# sao-1 (Suppressor of aph-1), Caenorhabditis elegans [C6KRN1]

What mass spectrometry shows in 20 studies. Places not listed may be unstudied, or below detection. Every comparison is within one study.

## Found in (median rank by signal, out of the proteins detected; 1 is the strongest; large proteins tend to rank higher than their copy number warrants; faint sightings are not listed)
germline; rank 450 of 720 (1 study)
whole organism; rank 1400 of 3800 (5 studies, 970 to 3300)
gonad; rank 1100 of 2500 (1 study)
embryo; rank 1100 of 1900 (1 study)
whole body; rank 1800 of 5100 (4 studies, 1100 to 2300)
adult worm; rank 1200 of 2100 (1 study)
whole animal; rank 2300 of 5200 (2 studies, 2000 to 2700)
young adult; rank 3400 of 4900 (1 study)

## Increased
adult day 10 vs adult day 1 [single whole adult Caenorhabditis elegans worms]: 1.8x (n=10)
adult day 10 vs adult day 5 [single whole adult Caenorhabditis elegans worms]: 2x (n=10)
day 5 vs day 1 of adulthood, wild type [whole adult C. elegans worms]: 1.5x (n=4)
daf-2(e1370) vs wild type, both at day 15 of adulthood [whole adult C. elegans worms]: 2.1x (n=4)
cisplatin (300 ug/ml, 6 h) vs untreated, in sek-1 mutants [1-day-old adult Caenorhabditis elegans sek-1 mutant worms]: 1.3x (n=4)

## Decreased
day 6 vs day 0, wild type [insoluble protein aggregates from Caenorhabditis elegans]: 1.8x (n=3)
added Sip1 vs no added chaperone [insoluble fraction of lysate from non-synchronized hsp-17 deletion Caenorhabditis elegans heated at 37 °C]: 1.8x (n=4)
adult day 12 vs adult day 2, both control RNAi [whole adult Caenorhabditis elegans worms fed E. coli HT115]: 1.5x (n=5)
metformin (100 mM) vs untreated, in wild-type worms [whole wild-type Caenorhabditis elegans worms grown on E. coli]: 1.8x (n=3)

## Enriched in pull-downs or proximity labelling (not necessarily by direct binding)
UV-crosslinked vs non-crosslinked oligo(dT) capture, wild type [oligo(dT) pull-downs from young adult wild-type Caenorhabditis elegans worms]: quantified only in WT crosslinked (n=2)
UV-crosslinked vs non-crosslinked oligo(dT) capture, vhl-1(ok161) mutant [oligo(dT) pull-downs from young adult vhl-1(ok161) mutant Caenorhabditis elegans worms]: 23x (n=2)

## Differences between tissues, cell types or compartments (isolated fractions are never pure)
gonad vs intestine, tissue pooled from five worms [Caenorhabditis elegans]: 5.7x higher (n=4)